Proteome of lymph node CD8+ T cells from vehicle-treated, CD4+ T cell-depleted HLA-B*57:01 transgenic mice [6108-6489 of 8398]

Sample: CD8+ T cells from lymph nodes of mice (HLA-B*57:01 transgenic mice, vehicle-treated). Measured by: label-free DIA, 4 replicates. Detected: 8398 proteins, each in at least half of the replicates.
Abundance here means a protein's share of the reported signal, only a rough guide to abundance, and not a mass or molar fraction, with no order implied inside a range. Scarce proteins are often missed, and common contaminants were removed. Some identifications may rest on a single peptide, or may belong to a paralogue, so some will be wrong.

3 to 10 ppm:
Lysosomal acid phosphatase (Acp2) [P24638]; Uncharacterized aarF domain-containing protein kinase 5 (Adck5) [Q80V03]; AF4/FMR2 family member 2 (Aff2) [O55112]; AKT-interacting protein (Aktip) [Q64362]; Nucleic acid dioxygenase ALKBH1 (Alkbh1) [P0CB42]; Alpha-ketoglutarate-dependent dioxygenase alkB homolog 7, mitochondrial (Alkbh7) [Q9D6Z0]; Activating molecule in BECN1-regulated autophagy protein 1 (Ambra1) [A2AH22]; Anaphase-promoting complex subunit 16 (Anapc16) [Q9CPV2]; Ankyrin repeat domain-containing protein 54 (Ankrd54) [Q91WK7]; AP-5 complex subunit mu-1 (Ap5m1) [Q8BJ63]; Gamma-secretase subunit APH-1A (Aph1a) [Q8BVF7]; Aquaporin-3 (Aqp3) [Q8R2N1]; Apoptosis-resistant E3 ubiquitin protein ligase 1 (Arel1) [Q8CHG5]; Rho GTPase-activating protein 10 (Arhgap10) [Q6Y5D8]; Rho GTPase-activating protein 12 (Arhgap12) [Q8C0D4]; Aryl hydrocarbon receptor nuclear translocator (Arnt) [P53762]; Ecto-ADP-ribosyltransferase 4 (Art4) [Q9CRA0].
Putative Polycomb group protein ASXL2 (Asxl2) [Q8BZ32]; ATPase family AAA domain-containing protein 5 (Atad5) [Q4QY64]; Polyamine-transporting ATPase 13A3 (Atp13a3) [Q5XF89]; V-type proton ATPase 116 kDa subunit a 1 (Atp6v0a1) [Q9Z1G4]; Probable phospholipid-transporting ATPase IIB (Atp9b) [P98195]; Axin-1 (Axin1) [O35625]; Beta-1,3-galactosyltransferase 6 (B3galt6) [Q91Z92]; N-acetyllactosaminide beta-1,3-N-acetylglucosaminyltransferase 2 (B3GNT2) [Q9Z222]; B-cell linker protein (Blnk) [Q9QUN3]; BTB/POZ domain-containing protein 1 (Btbd1) [P58544]; Nuclear nucleic acid-binding protein C1D (C1d) [O35473]; C1GALT1-specific chaperone 1 (C1galt1c1) [Q9JMG2]; Calcium-regulated heat stable protein 1 (Carhsp1) [Q9CR86]; Protein CBFA2T3 (Cbfa2t3) [O54972]; Cyclin-C (Ccnc) [Q62447]; G1/S-specific cyclin-E1 (Ccne1) [Q61457]; Serine-rich coiled-coil domain-containing protein 2 (Ccser2) [Q3UHI0].
Cell division cycle-associated protein 2 (Cdca2) [Q14B71]; Cell surface hyaluronidase (Cemip2) [Q5FWI3]; Centromere protein P (Cenpp) [Q9CZ92]; Centrosomal protein of 295 kDa (Cep295) [Q8BQ48]; Centrosomal protein of 78 kDa (Cep78) [Q6IRU7]; Chromodomain-helicase-DNA-binding protein 6 (Chd6) [A3KFM7]; Serine/threonine-protein kinase Chk2 (Chek2) [Q9Z265]; Conserved oligomeric Golgi complex subunit 8 (Cog8) [Q9JJA2]; Carboxypeptidase Q (Cpq) [Q9WVJ3]; Ceramide-1-phosphate transfer protein (Cptp) [Q8BS40]; Quinone oxidoreductase-like protein 2 (Cryzl2) [Q3UNZ8]; Di-N-acetylchitobiase (Ctbs) [Q8R242]; Cytohesin-3 (Cyth3) [O08967]; D-2-hydroxyglutarate dehydrogenase, mitochondrial (D2hgdh) [Q8CIM3]; DENN domain-containing protein 3 (Dennd3) [A2RT67]; Deoxyribonuclease-1 (Dnase1) [P49183]; Dysbindin (Dtnbp1) [Q91WZ8].
Enhancer of polycomb homolog 2 (Epc2) [Q8C0I4]; Erlin-1 (Erlin1) [Q91X78]; Steroid hormone receptor ERR1 (Esrra) [O08580]; Fanconi anemia core complex-associated protein 100 (Faap100) [A2ACJ2]; Protein FAM76A (Fam76a) [Q922G2]; F-box/LRR-repeat protein 15 (Fbxl15) [Q91W61]; F-box/LRR-repeat protein 17 (Fbxl17) [Q9QZN1]; F-box only protein 46 (Fbxo46) [Q8BG80]; Protein fem-1 homolog A-A (Fem1aa) [Q9Z2G1]; Tyrosine-protein kinase Fgr (Fgr) [P14234]; Ribitol 5-phosphate transferase FKRP (Fkrp) [Q8CG64]; Forkhead box protein P4 (Foxp4) [Q9DBY0]; tRNA (cytidine(32)/guanosine(34)-2'-O)-methyltransferase (Ftsj1) [Q8CBC7]; GDP-fucose protein O-fucosyltransferase 4 (Fut11) [Q8BHC9]; Friend virus susceptibility protein 1 (Fv1) [P70213]; Dynein regulatory complex subunit 4 (Gas8) [Q60779]; GATA zinc finger domain-containing protein 1 (Gatad1) [Q920S3].
DNA replication complex GINS protein PSF2 (Gins2) [Q9D600]; N-acetylglucosamine-1-phosphotransferase subunits alpha/beta (Gnptab) [Q69ZN6]; Vasculin-like protein 1 (Gpbp1l1) [Q6NZP2]; Glycerophosphocholine phosphodiesterase GPCPD1 (Gpcpd1) [Q8C0L9]; Protein GPR107 (Gpr107) [Q8BUV8]; Tyrosine-protein kinase HCK (Hck) [P08103]; HIRA-interacting protein 3 (Hirip3) [Q8BLH7]; SWI/SNF-related matrix-associated actin-dependent regulator of chromatin subfamily E member 1-related (Hmg20b) [Q9Z104]; Hydroxymethylglutaryl-CoA synthase, cytoplasmic (Hmgcs1) [Q8JZK9]; Little elongation complex subunit 2 (Ice2) [Q3UZ18]; Interferon gamma receptor 1 (Ifngr1) [P15261]; Intraflagellar transport protein 27 homolog (Ift27) [Q9D0P8]; Insulin-like growth factor 1 receptor (Igf1r) [Q60751]; Interleukin-12 receptor subunit beta-1 (Il12rb1) [Q60837]; Interleukin-2 receptor subunit alpha (Il2ra) [P01590]; INO80 complex subunit C (Ino80c) [Q8BHA0]; Integrin beta-3 (Itgb3) [O54890].
Integral membrane protein 2C (Itm2c) [Q91VK4]; Tyrosine-protein kinase JAK2 (Jak2) [Q62120]; Histone acetyltransferase KAT6B (Kat6b) [Q8BRB7]; Lysine-specific demethylase 5C (Kdm5c) [P41230]; Kinesin-like protein KIF11 (Kif11) [Q6P9P6]; Kinesin-like protein KIF1C (Kif1c) [O35071]; Chromosome-associated kinesin KIF4 (Kif4) [P33174]; KIF-binding protein (Kifbp) [Q6ZPU9]; Kelch domain-containing protein 2 (Klhdc2) [Q4G5Y1]; Kelch domain-containing protein 3 (Klhdc3) [Q8VEM9]; Lysine-rich nucleolar protein 1 (Knop1) [Q9Z2Q2]; Lipoyl synthase, mitochondrial (Lias) [Q99M04]; Protein lin-52 homolog (Lin52) [Q8CD94]; Leucine-rich repeat flightless-interacting protein 2 (Lrrfip2) [Q91WK0]; Protein LSM14 homolog B (Lsm14b) [Q8CGC4]; m-AAA protease-interacting protein 1, mitochondrial (Maip1) [Q8BHE8]; Alpha-mannosidase 2x (Man2a2) [Q8BRK9].
Mitogen-activated protein kinase kinase kinase 1 (Map3k1) [P53349]; Multiple inositol polyphosphate phosphatase 1 (Minpp1) [Q9Z2L6]; MLX-interacting protein (Mlxip) [Q2VPU4]; MOB kinase activator 3C (Mob3c) [Q8BJG4]; Vacuolar fusion protein MON1 homolog A (Mon1a) [Q6PDG8]; M-phase phosphoprotein 6 (Mphosph6) [Q9D1Q1]; Myeloperoxidase (Mpo) [P11247]; Small ribosomal subunit protein uS2m (Mrps2) [Q924T2]; Myb/SANT-like DNA-binding domain-containing protein 4 (Msantd4) [Q91YU3]; Peptide chain release factor 1, mitochondrial (Mtrf1) [Q8K126]; Unconventional myosin-Ib (Myo1b) [P46735]; Myomesin-1 (Myom1) [Q62234]; NEDD4-binding protein 1 (N4bp1) [Q6A037]; NEDD4-binding protein 2-like 1 (N4bp2l1) [Q3V2Q8]; N-alpha-acetyltransferase 11 (Naa11) [Q3UX61]; Baculoviral IAP repeat-containing protein 1a (Naip1) [Q9QWK5]; Nuclear factor 1 C-type (Nfic) [P70255].
Nucleotide-binding oligomerization domain-containing protein 1 (Nod1) [Q8BHB0]; N-acetylneuraminate lyase (Npl) [Q9DCJ9]; Nuclear receptor subfamily 4 group A member 3 (Nr4a3) [Q9QZB6]; 5-cytosine rRNA methyltransferase NSUN4 (Nsun4) [Q9CZ57]; 5'(3')-deoxyribonucleotidase, mitochondrial (Nt5m) [Q8VCE6]; Iron-sulfur cluster transfer protein NUBPL (Nubpl) [Q9CWD8]; FMR1-interacting protein NUFIP2 (Nufip2) [Q5F2E7]; 2-oxoglutarate and iron-dependent oxygenase domain-containing protein 3 (Ogfod3) [Q9D136]; 5-oxoprolinase (Oplah) [Q8K010]; Oxysterol-binding protein-related protein 3 (Osbpl3) [Q9DBS9]; P2X purinoceptor 7 (P2rx7) [Q9Z1M0]; Pre-B-cell leukemia transcription factor 2 (Pbx2) [O35984]; Polycomb group RING finger protein 3 (PcgF3) [Q8BTQ0]; Polycomb group RING finger protein 6 (Pcgf6) [Q99NA9]; High affinity cAMP-specific and IBMX-insensitive 3',5'-cyclic phosphodiesterase 8A (Pde8a) [O88502]; Peroxisome assembly protein 12 (Pex12) [Q8VC48]; Peroxisomal membrane protein PEX13 (Pex13) [Q9D0K1].
Peroxisomal targeting signal 1 receptor (Pex5) [O09012]; Glucosaminyl-phosphatidylinositol-acyltransferase PIGW (Pigw) [Q8C398]; Cytosolic phospholipase A2 (Pla2g4a) [P47713]; Proteolipid protein 2 (Plp2) [Q9R1Q7]; Calcium-independent phospholipase A2-gamma (Pnpla8) [Q8K1N1]; DNA polymerase lambda (Poll) [Q9QXE2]; Protein O-linked-mannose beta-1,2-N-acetylglucosaminyltransferase 1 (Pomgnt1) [Q91X88]; cAMP-dependent protein kinase type II-beta regulatory subunit (Prkar2b) [P31324]; Serine protease 23 (Prss23) [Q9D6X6]; Presenilin-2 (Psen2) [Q61144]; Proteasome subunit beta type-7 (Psmb7) [P70195]; Tyrosine-protein phosphatase non-receptor type 13 (Ptpn13) [Q64512]; Peroxisomal membrane protein 4 (Pxmp4) [Q9JJW0]; UPF0729 protein C18orf32 homolog (Q91WE4); UPF0538 protein C2orf76 homolog (Q9CRW3); Sulfhydryl oxidase 2 (Qsox2) [Q3TMX7]; Ras-related protein Rab-22A (Rab22a) [P35285].
Rac GTPase-activating protein 1 (Racgap1) [Q9WVM1]; UV excision repair protein RAD23 homolog B (Rad23b) [P54728]; RAD51-associated protein 1 (Rad51ap1) [Q8C551]; Receptor activity-modifying protein 1 (Ramp1) [Q9WTJ5]; Ran guanine nucleotide release factor (Rangrf) [Q9JIB0]; Rap guanine nucleotide exchange factor 4 (Rapgef4) [Q9EQZ6]; Retinoic acid receptor alpha (Rara) [P11416]; Retinoic acid receptor gamma (Rarg) [P18911]; Retinoblastoma-associated protein (Rb1) [P13405]; RNA-binding protein 48 (Rbm48) [Q8K2X2]; RNA-binding motif protein, X-linked 2 (Rbmx2) [Q8R0F5]; Roquin-1 (Rc3h1) [Q4VGL6]; ATP-dependent DNA helicase Q5 (Recql5) [Q8VID5]; RAB11-binding protein RELCH (Relch) [Q148V7]; DNA-binding protein RFX2 (Rfx2) [P48379]; Regulating synaptic membrane exocytosis protein 3 (Rims3) [Q80U57]; RAD50-interacting protein 1 (Rint1) [Q8BZ36].
E3 ubiquitin-protein transferase RMND5B (Rmnd5b) [Q91YQ7]; E3 ubiquitin-protein ligase RNF166 (Rnf166) [Q3U9F6]; E3 ubiquitin-protein ligase Rnf220 (Rnf220) [Q6PDX6]; E3 ubiquitin-protein ligase RNF6 (Rnf6) [Q9DBU5]; Large ribosomal subunit protein eL34 (Rpl34) [Q9D1R9]; Ribonuclease P protein subunit p14 (Rpp14) [Q9CQH8]; Protein SCAI (Scai) [Q8C8N2]; Sterol regulatory element-binding protein cleavage-activating protein (Scap) [Q6GQT6]; Scm-like with four MBT domains protein 1 (Sfmbt1) [Q9JMD1]; SH3 and multiple ankyrin repeat domains protein 3 (Shank3) [Q4ACU6]; SHC SH2 domain-binding protein 1 (Shcbp1) [Q9Z179]; Shootin-1 (Shtn1) [Q8K2Q9]; NAD-dependent protein deacylase sirtuin-6 (Sirt6) [P59941]; Solute carrier family 12 member 2 (Slc12a2) [P55012]; Solute carrier family 12 member 9 (Slc12a9) [Q99MR3]; Solute carrier family 23 member 2 (Slc23a2) [Q9EPR4]; Mitochondrial S-adenosylmethionine carrier protein (Slc25a26) [Q5U680].
Mitochondrial glutathione transporter SLC25A40 (Slc25a40) [Q8BGP6]; High affinity copper uptake protein 1 (Slc31a1) [Q8K211]; Glucose-6-phosphate exchanger SLC37A1 (Slc37a1) [Q8R070]; Sodium-coupled neutral amino acid symporter 1 (Slc38a1) [Q8K2P7]; Sodium bicarbonate cotransporter 3 (Slc4a7) [Q8BTY2]; Mothers against decapentaplegic homolog 5 (Smad5) [P97454]; Small integral membrane protein 7 (Smim7) [Q5RKS2]; Sorting nexin-11 (Snx11) [Q91WL6]; Sorbin and SH3 domain-containing protein 1 (Sorbs1) [Q62417]; Signal peptide peptidase-like 2B (Sppl2b) [Q3TD49]; SPRY domain-containing protein 7 (Spryd7) [Q3TFQ1]; Beta-galactoside alpha-2,6-sialyltransferase 1 (St6gal1) [Q64685]; Alpha-N-acetylneuraminide alpha-2,8-sialyltransferase (St8sia1) [Q64687]; Syntaxin-11 (Stx11) [Q9D3G5]; Formylglycine-generating enzyme (Sumf1) [Q8R0F3]; Transcription initiation factor TFIID subunit 13 (Taf13) [P61216]; TATA box-binding protein-associated factor RNA polymerase I subunit A (Taf1a) [P97357].
Transcription initiation factor TFIID subunit 4B (Taf4b) [G5E8Z2]; Tafazzin (Tafazzin) [Q91WF0]; TBC1 domain family member 25 (Tbc1d25) [A1A5B6]; TBC1 domain family member 7 (Tbc1d7) [Q9D0K0]; Telomerase protein component 1 (Tep1) [P97499]; Methylcytosine dioxygenase TET3 (Tet3) [Q8BG87]; Protein THEMIS2 (Themis2) [Q91YX0]; TIR domain-containing adapter molecule 1 (Ticam1) [Q80UF7]; Tigger transposable element-derived protein 2 (Tigd2) [Q0VBL1]; Mitochondrial import inner membrane translocase subunit Tim17-A (Timm17a) [Q9Z0V8]; Transmembrane protein 160 (Tmem160) [Q9D938]; Transmembrane protein 201 (Tmem201) [A2A8U2]; Membralin (Tmem259) [Q8CIV2]; Transmembrane protein 263 (Tmem263) [Q9DAM7]; Transmembrane protein 35B (Tmem35b) [Q3U0Y2]; Tumor necrosis factor receptor superfamily member 1B (Tnfrsf1b) [P25119]; Mitochondrial import receptor subunit TOM5 homolog (Tomm5) [B1AXP6].
Torsin-4A (Tor4a) [Q8BH02]; TNF receptor-associated factor 3 (Traf3) [Q60803]; Trafficking protein particle complex subunit 5 (Trappc5) [Q9CQA1]; Tetratricopeptide repeat protein 17 (Ttc17) [E9PVB5]; tRNA wybutosine-synthesizing protein 3 homolog (Tyw3) [Q8BSA9]; Ubiquitin-associated domain-containing protein 1 (Ubac1) [Q8VDI7]; E3 ubiquitin-protein ligase E3D (Ube3d) [Q8BX13]; Uroplakin-3b-like protein 1 (Upk3bl1) [Q9D701]; von Hippel-Lindau disease tumor suppressor (Vhl) [P40338]; Vimentin-type intermediate filament-associated coiled-coil protein (Vmac) [Q8BP01]; Probable splicing factor YJU2B (Yju2b) [Q9D516]; Zinc finger and BTB domain-containing protein 17 (Zbtb17) [Q60821]; Transcriptional regulator Kaiso (Zbtb33) [Q8BN78]; Palmitoyltransferase ZDHHC7 (Zdhhc7) [Q91WU6]; Zinc finger protein 1 (Zfp1) [P08042]; Zinc finger TRAF-type-containing protein 1 (Zftraf1) [P0DW87]; Zinc finger protein 414 (Znf414) [Q9DCK4].
Zinc finger protein 579 (Znf579) [Q80VM4]; Zinc finger protein 639 (Znf639) [Q99KZ6]; Zinc finger protein 710 (Znf710) [Q3U288]; Zinc finger X-linked protein ZXDB (Zxdb) [A2CE44].

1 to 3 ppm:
ATP-binding cassette sub-family B member 10, mitochondrial (Abcb10) [Q9JI39]; ATP-binding cassette sub-family C member 4 (Abcc4) [E9Q236]; Costars family protein ABRACL (Abracl) [Q4KML4]; AF4/FMR2 family member 4 (Aff4) [Q9ESC8]; UDP-N-acetylglucosamine transferase subunit ALG13 (Alg13) [Q9D8C3]; Ankyrin repeat domain-containing protein 27 (Ankrd27) [Q3UMR0]; Ankyrin repeat domain-containing protein 39 (Ankrd39) [Q9D2X0]; AP-5 complex subunit sigma-1 (Ap5s1) [Q9D742]; Plasma membrane calcium-transporting ATPase 2 (Atp2b2) [Q9R0K7]; Tyrosine-protein kinase Blk (Blk) [P16277]; Biorientation of chromosomes in cell division protein 1 (Bod1) [Q5SQY2]; Membrane protein BRI3 (Bri3) [P28662]; Biotinidase (Btd) [Q8CIF4]; Complement C1q subcomponent subunit C (C1qc) [Q02105]; Cytosolic arginine sensor for mTORC1 subunit 2 (Castor2) [Q8CAB8]; Coiled-coil domain-containing protein 69 (Ccdc69) [Q3TCJ8].
C-C motif chemokine 21b (Ccl21b/Ccl21c) [P86792]; CD81 antigen (Cd81) [P35762]; Cyclin-dependent kinase 10 (Cdk10) [Q3UMM4]; Centrosomal protein 20 (Cep20) [Q9CZS3]; Cytochrome c oxidase assembly protein COX19 (Cox19) [Q8K0C8]; Carnitine O-acetyltransferase (Crat) [P47934]; Cryptochrome-1 (Cry1) [P97784]; Cathepsin O (Ctso) [Q8BM88]; Protein CUSTOS (Custos) [Q3UY34]; Cytochrome P450 4F3 (Cyp4f3) [Q99N16]; Peroxisomal 2,4-dienoyl-CoA reductase [(3E)-enoyl-CoA-producing] (Decr2) [Q9WV68]; Diacylglycerol kinase eta (Dgkh) [D3YXJ0]; ATP synthase subunit s, mitochondrial (Dmac2l) [Q9CRA7]; DnaJ homolog subfamily B member 12 (Dnajb12) [Q9QYI4]; DnaJ homolog subfamily C member 21 (Dnajc21) [E9Q8D0]; Receptor-binding cancer antigen expressed on SiSo cells (Ebag9) [Q9D0V7].
Engulfment and cell motility protein 3 (Elmo3) [Q8BYZ7]; Structure-specific endonuclease subunit EME2 (Eme2) [Q56A04]; Endoglin (Eng) [Q63961]; Ectonucleoside triphosphate diphosphohydrolase 6 (Entpd6) [Q3U0P5]; Fanconi anemia group I protein homolog (Fanci) [Q8K368]; Mitochondrial fission 1 protein (Fis1) [Q9CQ92]; Flavin-containing monooxygenase 1 (Fmo1) [P50285]; Plasma alpha-L-fucosidase (Fuca2) [Q99KR8]; EKC/KEOPS complex subunit GON7 (Gon7) [P0C8B4]; G protein-regulated inducer of neurite outgrowth 3 (Gprin3) [Q8BWS5]; Protein Aster-B (Gramd1b) [Q80TI0]; Glutathione S-transferase Mu 5 (Gstm5) [P48774]; GTP-binding protein 2 (Gtpbp2) [Q3UJK4]; Glycogen [starch] synthase, muscle (Gys1) [Q9Z1E4]; Putative nuclease HARBI1 (Harbi1) [Q8BR93]; Interferon-induced transmembrane protein 2 (Ifitm2) [Q99J93].
T-cell immunomodulatory protein (Itfg1) [Q99KW9]; Cysteine-rich protein 2-binding protein (Kat14) [Q8CID0]; ER lumen protein-retaining receptor 1 (Kdelr1) [Q99JH8]; Lysine-specific demethylase 4C (Kdm4c) [Q8VCD7]; Lysine-specific demethylase 6B (Kdm6b) [Q5NCY0]; Bifunctional peptidase and arginyl-hydroxylase JMJD5 (Kdm8) [Q9CXT6]; Kelch-like protein 15 (Klhl15) [A2AAX3]; NKG2-D type II integral membrane protein (Klrk1) [O54709]; Keratin, type II cytoskeletal 8 (Krt8) [P11679]; Protein lin-37 homolog (Lin37) [Q9D8N6]; Phosphatidate phosphatase LPIN1 (Lpin1) [Q91ZP3]; Prolow-density lipoprotein receptor-related protein 1 (Lrp1) [Q91ZX7]; LysM and putative peptidoglycan-binding domain-containing protein 3 (Lysmd3) [Q99LE3]; Myocyte-specific enhancer factor 2A (Mef2a) [Q60929]; Alpha-1,3-mannosyl-glycoprotein 4-beta-N-acetylglucosaminyltransferase A (Mgat4a) [Q812G0]; E3 ubiquitin-protein ligase MIB1 (Mib1) [Q80SY4].
Mitoguardin 2 (Miga2) [Q8BK03]; Ubiquitin carboxyl-terminal hydrolase MINDY-1 (Mindy1) [Q76LS9]; Motile sperm domain-containing protein 1 (Mospd1) [Q8VEL0]; rRNA methyltransferase 3, mitochondrial (Mrm3) [Q5ND52]; ATP synthase F(0) complex subunit 8 (Mtatp8) [P03930]; Methionyl-tRNA formyltransferase, mitochondrial (Mtfmt) [Q9D799]; Microtubule-associated tumor suppressor 1 homolog (Mtus1) [Q5HZI1]; Multivesicular body subunit 12B (Mvb12b) [Q6KAU4]; N-alpha-acetyltransferase 80 (Naa80) [Q9R123]; SOSS complex subunit B2 (Nabp1) [Q8BGW5]; Neutrophil cytosol factor 2 (Ncf2) [O70145]; Protein Niban 2 (Niban2) [Q8R1F1]; Neuropilin-1 (Nrp1) [P97333]; Nucleolar and spindle-associated protein 1 (Nusap1) [Q9ERH4]; Noelin-2 (Olfm2) [Q8BM13]; Ig gamma-2A chain C region secreted form (P01864).
T-cell receptor beta chain V region C5 (P04213); T-cell receptor beta chain V region CTL-F3 (P06320); PDZ and LIM domain protein 4 (Pdlim4) [P70271]; PDZ domain-containing protein 11 (Pdzd11) [Q9CZG9]; Peroxisomal targeting signal 2 receptor (Pex7) [P97865]; Phosphorylase b kinase regulatory subunit beta (Phkb) [Q7TSH2]; Phosphorylase b kinase gamma catalytic chain, liver/testis isoform (Phkg2) [Q9DB30]; E3 SUMO-protein ligase PIAS2 (Pias2) [Q8C5D8]; Phosphatidylinositol N-acetylglucosaminyltransferase subunit P (Pigp) [Q9JHG1]; Phosphatidylinositol 3-kinase regulatory subunit beta (Pik3r2) [O08908]; Paired immunoglobulin-like type 2 receptor alpha (Pilra) [Q2YFS3]; Pleckstrin homology domain-containing family O member 1 (Plekho1) [Q9JIY0]; Prolyl endopeptidase-like (Prepl) [Q8C167]; Protein arginine N-methyltransferase 7 (Prmt7) [Q922X9]; Presenilin-1 (Psen1) [P49769]; 2-phosphoxylose phosphatase 1 (Pxylp1) [Q8BHA9].
Uncharacterized protein C15orf61 homolog (Q0VG49); R3H and coiled-coil domain-containing protein 1 (R3hcc1) [Q8BSI6]; Ral GTPase-activating protein subunit alpha-2 (Ralgapa2) [A3KGS3]; Ras-specific guanine nucleotide-releasing factor RalGPS2 (Ralgps2) [Q9ERD6]; Rap1 GTPase-activating protein 2 (Rap1gap2) [Q5SVL6]; E3 ubiquitin-protein ligase RNF13 (Rnf13) [O54965]; E3 ubiquitin-protein ligase RNF34 (Rnf34) [Q99KR6]; RING finger and SPRY domain-containing protein 1 (Rspry1) [Q8BVR6]; Arginine/serine-rich protein 1 (Rsrp1) [Q3UC65]; Reticulon-1 (Rtn1) [Q8K0T0]; Protein S100-A6 (S100a6) [P14069]; Protein Smaug homolog 2 (Samd4b) [Q80XS6]; Sarcosine dehydrogenase, mitochondrial (Sardh) [Q99LB7]; SEC14-like protein 1 (Sec14l1) [A8Y5H7]; SH3 domain-binding protein 2 (Sh3bp2) [Q06649]; Signaling lymphocytic activation molecule (Slamf1) [Q9QUM4].
SLAM family member 7 (Slamf7) [Q8BHK6]; Choline transporter-like protein 1 (Slc44a1) [Q6X893]; Signal peptidase complex subunit 3 (Spcs3) [Q6ZWQ7]; Sterol regulatory element-binding protein 2 (Srebf2) [Q3U1N2]; Protein phosphatase Slingshot homolog 1 (Ssh1) [Q76I79]; Metalloreductase STEAP3 (Steap3) [Q8CI59]; Stomatin (Stom) [P54116]; Synapse-associated protein 1 (Syap1) [Q9D5V6]; TCF3 fusion partner homolog (Tfpt) [Q3U1J1]; Tight junction protein 2 (Tjp2) [Q9Z0U1]; Transmembrane 7 superfamily member 3 (Tm7sf3) [Q9CRG1]; Transmembrane protein 143 (Tmem143) [Q8VD26]; Transmembrane protein 234 (Tmem234) [Q8R1E7]; Protein O-mannosyl-transferase TMTC4 (Tmtc4) [Q8BG19]; Thiosulfate sulfurtransferase/rhodanese-like domain-containing protein 3 (Tstd3) [Q9D0B5]; Tetratricopeptide repeat protein 28 (Ttc28) [Q80XJ3].
Transcription termination factor 2 (Ttf2) [Q5NC05]; Peroxisomal leader peptide-processing protease (Tysnd1) [Q9DBA6]; Putative E3 ubiquitin-protein ligase UNKL (Unkl) [Q5FWH2]; Ubiquitin carboxyl-terminal hydrolase 1 (Usp1) [Q8BJQ2]; Carbohydrate deacetylase (Ydjc) [Q14BV6]; Zinc finger and BTB domain-containing protein 24 (Zbtb24) [Q80X44]; Zinc finger CCHC domain-containing protein 10 (Zcchc10) [Q9CX48]; rRNA N(6)-adenosine-methyltransferase ZCCHC4 (Zcchc4) [Q8BKW4]; Zinc finger CCHC domain-containing protein 9 (Zcchc9) [Q8R1J3]; Protrudin (Zfyve27) [Q3TXX3]; Zinc finger protein 394 (Znf394) [Q9Z1D9]; Zinc finger protein 628 (Znf628) [Q8CJ78].